== mtarc1 (Mitochondrial amidoxime-reducing component 1), Danio rerio ==

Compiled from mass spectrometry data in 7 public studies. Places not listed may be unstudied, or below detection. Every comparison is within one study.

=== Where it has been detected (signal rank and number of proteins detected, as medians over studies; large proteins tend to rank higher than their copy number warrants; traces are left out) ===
• embryo [#630 of 5700 (2 studies)]
• liver [#640 of 5200 (1 study)]
• brain [#400 of 710 (1 study)]
• gastrointestinal tract [#980 of 1700 (1 study)]
• sperm [#2100 of 4700 (1 study)]
• larval trunk [#2900 of 6800 (1 study)]